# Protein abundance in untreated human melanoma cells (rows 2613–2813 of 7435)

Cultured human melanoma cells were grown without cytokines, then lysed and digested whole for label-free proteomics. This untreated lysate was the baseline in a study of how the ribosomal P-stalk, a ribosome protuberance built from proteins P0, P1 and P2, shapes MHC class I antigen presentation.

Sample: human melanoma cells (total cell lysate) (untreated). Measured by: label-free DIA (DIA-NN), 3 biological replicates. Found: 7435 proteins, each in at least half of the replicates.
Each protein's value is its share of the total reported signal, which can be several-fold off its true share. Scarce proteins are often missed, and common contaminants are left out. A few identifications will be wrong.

gene,name,share (ppm)
ZKSCAN1,Zinc finger protein with KRAB and SCAN domains 1,38
POLR1G,DNA-directed RNA polymerase I subunit RPA34,38
SRPRB,Signal recognition particle receptor subunit beta,38
ARMC6,Armadillo repeat-containing protein 6,38
EPM2AIP1,EPM2A-interacting protein 1,38
SERINC3,Serine incorporator 3,38
DKC1,H/ACA ribonucleoprotein complex subunit DKC1,38
FRYL,Protein furry homolog-like,38
DRG1,Developmentally-regulated GTP-binding protein 1,38
NAPG,Gamma-soluble NSF attachment protein,38
ENDOG,"Endonuclease G, mitochondrial",38
ABHD11,sn-1-specific diacylglycerol lipase ABHD11,38
ACAA1,"3-ketoacyl-CoA thiolase, peroxisomal",38
RNF149,E3 ubiquitin-protein ligase RNF149,38
USP16,Ubiquitin carboxyl-terminal hydrolase 16,38
GTF3C2,General transcription factor 3C polypeptide 2,38
PLEKHB1,Pleckstrin homology domain-containing family B member 1,38
ELP3,Elongator complex protein 3,38
E2F4,Transcription factor E2F4,38
ZNF579,Zinc finger protein 579,38
NDUFAB1,"Acyl carrier protein, mitochondrial",38
COX5B,"Cytochrome c oxidase subunit 5B, mitochondrial",38
LAMA1,Laminin subunit alpha-1,38
UBL3,Ubiquitin-like protein 3,38
TSC22D1,TSC22 domain family protein 1,38
SPAG7,Sperm-associated antigen 7,38
NT5C2,Cytosolic purine 5'-nucleotidase,38
NTMT1,N-terminal Xaa-Pro-Lys N-methyltransferase 1,38
PNO1,RNA-binding protein PNO1,38
HSDL2,Hydroxysteroid dehydrogenase-like protein 2,38
OGFOD1,Prolyl 3-hydroxylase OGFOD1,38
TAOK3,Serine/threonine-protein kinase TAO3,38
C19orf53,Leydig cell tumor 10 kDa protein homolog,38
STX4,Syntaxin-4,37
SNAP29,Synaptosomal-associated protein 29,37
RBFOX2,RNA binding protein fox-1 homolog 2,37
VPS50,Syndetin,37
UBE2G2,Ubiquitin-conjugating enzyme E2 G2,37
SEC14L2,SEC14-like protein 2,37
URI1,Unconventional prefoldin RPB5 interactor 1,37
FHL3,Four and a half LIM domains protein 3,37
IRF2BP1,Interferon regulatory factor 2-binding protein 1,37
UQCRC1,"Cytochrome b-c1 complex subunit 1, mitochondrial",37
ACTR1A,Alpha-centractin,37
POGLUT2,Protein O-glucosyltransferase 2,37
ZMYM2,Zinc finger MYM-type protein 2,37
SEC24D,Protein transport protein Sec24D,37
COASY,Bifunctional coenzyme A synthase,37
MIA,Melanoma-derived growth regulatory protein,37
POLD3,DNA polymerase delta subunit 3,37
BMX,Cytoplasmic tyrosine-protein kinase BMX,37
EPG5,Ectopic P granules protein 5 homolog,37
FAM50A,Protein FAM50A,37
ZC3H14,Zinc finger CCCH domain-containing protein 14,37
RTF2,Replication termination factor 2,37
EBP,"3-beta-hydroxysteroid-Delta(8),Delta(7)-isomerase",37
EIF2AK2,"Interferon-induced, double-stranded RNA-activated protein kinase",37
HINT3,Adenosine 5'-monophosphoramidase HINT3,37
ACAP2,"Arf-GAP with coiled-coil, ANK repeat and PH domain-containing protein 2",37
TMX3,Protein disulfide-isomerase TMX3,37
DRG2,Developmentally-regulated GTP-binding protein 2,37
GBP2,Guanylate-binding protein 2,37
DDX49,Probable ATP-dependent RNA helicase DDX49,37
CLPTM1L,Lipid scramblase CLPTM1L,37
FGF2,Fibroblast growth factor 2,37
ARFIP2,Arfaptin-2,37
UBXN6,UBX domain-containing protein 6,37
PRAME,Melanoma antigen preferentially expressed in tumors,37
COA6,Cytochrome c oxidase assembly factor 6 homolog,37
DSG2,Desmoglein-2,37
SCAF8,SR-related and CTD-associated factor 8,37
NUP160,Nuclear pore complex protein Nup160,37
TXNDC9,Thioredoxin domain-containing protein 9,37
NCOR2,Nuclear receptor corepressor 2,37
RELCH,RAB11-binding protein RELCH,37
RPS6KA5,Ribosomal protein S6 kinase alpha-5,37
XPO6,Exportin-6,37
GNPNAT1,Glucosamine 6-phosphate N-acetyltransferase,37
NID1,Nidogen-1,37
NIPSNAP1,Protein NipSnap homolog 1,37
ELOA,Elongin-A,36
HINT2,Adenosine 5'-monophosphoramidase HINT2,36
SLC38A2,Sodium-coupled neutral amino acid symporter 2,36
AAK1,AP2-associated protein kinase 1,36
S100A10,Protein S100-A10,36
PRPSAP1,Phosphoribosyl pyrophosphate synthase-associated protein 1,36
RPS6KB1,Ribosomal protein S6 kinase beta-1,36
PRIM1,DNA primase small subunit,36
HTT,Huntingtin,36
CRYZL1,Quinone oxidoreductase-like protein 1,36
ATP6AP1,V-type proton ATPase subunit S1,36
WDR48,WD repeat-containing protein 48,36
GCC1,GRIP and coiled-coil domain-containing protein 1,36
ANXA11,Annexin A11,36
GDAP2,Ganglioside-induced differentiation-associated protein 2,36
GLG1,Golgi apparatus protein 1,36
TTYH3,Protein tweety homolog 3,36
POLR3A,DNA-directed RNA polymerase III subunit RPC1,36
BCAS2,Pre-mRNA-splicing factor SPF27,36
EIF2D,Eukaryotic translation initiation factor 2D,36
ZFAND6,AN1-type zinc finger protein 6,36
NUP58,Nucleoporin p58/p45,36
NOL4L,Nucleolar protein 4-like,36
TRIR,Telomerase RNA component interacting RNase,36
RING1,E3 ubiquitin-protein ligase RING1,36
MTRR,Methionine synthase reductase,36
NSDHL,"Sterol-4-alpha-carboxylate 3-dehydrogenase, decarboxylating",36
LUC7L3,Luc7-like protein 3,36
COLGALT2,Procollagen galactosyltransferase 2,36
ANXA3,Annexin A3,36
SCIN,Scinderin,36
TSSC4,U5 small nuclear ribonucleoprotein TSSC4,36
MTHFD2,"Bifunctional methylenetetrahydrofolate dehydrogenase/cyclohydrolase, mitochondrial",36
SNF8,Vacuolar-sorting protein SNF8,36
GUK1,Guanylate kinase,36
SMG8,Nonsense-mediated mRNA decay factor SMG8,36
CHL1,Neural cell adhesion molecule L1-like protein,36
TRIP4,Activating signal cointegrator 1,36
MOB1B,MOB kinase activator 1B,36
EXOC8,Exocyst complex component 8,36
ISG15,Ubiquitin-like protein ISG15,36
SNAPIN,SNARE-associated protein Snapin,36
SRPK2,SRSF protein kinase 2,36
SMARCA2/SMARCA4,SWI/SNF-related matrix-associated actin-dependent regulator of chromatin subfamily A member 2,35
ANKS1A,Ankyrin repeat and SAM domain-containing protein 1A,35
FTSJ3,pre-rRNA 2'-O-ribose RNA methyltransferase FTSJ3,35
SLC30A7,Zinc transporter 7,35
TRRAP,Transformation/transcription domain-associated protein,35
PIGS,GPI-anchor transamidase component PIGS,35
NRF1,Nuclear respiratory factor 1,35
PTPRF,Receptor-type tyrosine-protein phosphatase F,35
SRSF7,Serine/arginine-rich splicing factor 7,35
PATL1,Protein PAT1 homolog 1,35
ANAPC2,Anaphase-promoting complex subunit 2,35
IGF2BP3,Insulin-like growth factor 2 mRNA-binding protein 3,35
WDR55,WD repeat-containing protein 55,35
FAM98A,Protein FAM98A,35
ARPC1A,Actin-related protein 2/3 complex subunit 1A,35
TANC1,Protein TANC1,35
METAP1,Methionine aminopeptidase 1,35
NMNAT1,Nicotinamide/nicotinic acid mononucleotide adenylyltransferase 1,35
SRSF11,Serine/arginine-rich splicing factor 11,35
EFL1,Elongation factor-like GTPase 1,35
PTPRZ1,Receptor-type tyrosine-protein phosphatase zeta,35
NUDT9,"ADP-ribose pyrophosphatase, mitochondrial",35
POLDIP3,Polymerase delta-interacting protein 3,35
EVA1A,Protein eva-1 homolog A,35
RAB23,Ras-related protein Rab-23,35
NRAS,GTPase NRas,35
TNS3,Tensin-3,35
SACS,Sacsin,35
NUP205,Nuclear pore complex protein Nup205,35
ARHGAP5,Rho GTPase-activating protein 5,35
ZPR1,Zinc finger protein ZPR1,35
AKT3,RAC-gamma serine/threonine-protein kinase,35
KCTD15,BTB/POZ domain-containing protein KCTD15,35
RAB1A,Ras-related protein Rab-1A,35
MED23,Mediator of RNA polymerase II transcription subunit 23,35
BCHE,Cholinesterase,34
RNASEH2B,Ribonuclease H2 subunit B,34
MAGEB1,Melanoma-associated antigen B1,34
PPP1R18,Phostensin,34
CTPS2,CTP synthase 2,34
NLN,"Neurolysin, mitochondrial",34
TRIM21,E3 ubiquitin-protein ligase TRIM21,34
MIPEP,Mitochondrial intermediate peptidase,34
GPM6B,Neuronal membrane glycoprotein M6-b,34
ZNF598,E3 ubiquitin-protein ligase ZNF598,34
ATP6V0A1,V-type proton ATPase 116 kDa subunit a 1,34
SYNM,Synemin,34
POLR3E,DNA-directed RNA polymerase III subunit RPC5,34
THAP11,THAP domain-containing protein 11,34
GIT2,ARF GTPase-activating protein GIT2,34
SLC15A4,Solute carrier family 15 member 4,34
FTO,Alpha-ketoglutarate-dependent dioxygenase FTO,34
NOC4L,Nucleolar complex protein 4 homolog,34
ZFR,Zinc finger RNA-binding protein,34
TGM2,Protein-glutamine gamma-glutamyltransferase 2,34
STAT6,Signal transducer and activator of transcription 6,34
UAP1,UDP-N-acetylhexosamine pyrophosphorylase,34
HARS2,"Histidine--tRNA ligase, mitochondrial",34
RNF31,E3 ubiquitin-protein ligase RNF31,34
CCND1,G1/S-specific cyclin-D1,34
RTL8C,Retrotransposon Gag-like protein 8C,34
TOX4,TOX high mobility group box family member 4,34
PYM1,Partner of Y14 and mago,34
NFIC,Nuclear factor 1 C-type,34
IER3IP1,Immediate early response 3-interacting protein 1,34
SEC61B,Protein transport protein Sec61 subunit beta,34
RNF2,E3 ubiquitin-protein ligase RING2,34
CTNNBL1,Beta-catenin-like protein 1,34
TNPO2,Transportin-2,34
OTUD6B,Deubiquitinase OTUD6B,34
ACOT9,"Acyl-coenzyme A thioesterase 9, mitochondrial",34
PTK2,Focal adhesion kinase 1,34
UBE4B,Ubiquitin conjugation factor E4 B,34
CHMP2B,Charged multivesicular body protein 2b,34
PARP4,Protein mono-ADP-ribosyltransferase PARP4,34
MNAT1,CDK-activating kinase assembly factor MAT1,34
PCDH7,Protocadherin-7,34
PLSCR1,Phospholipid scramblase 1,34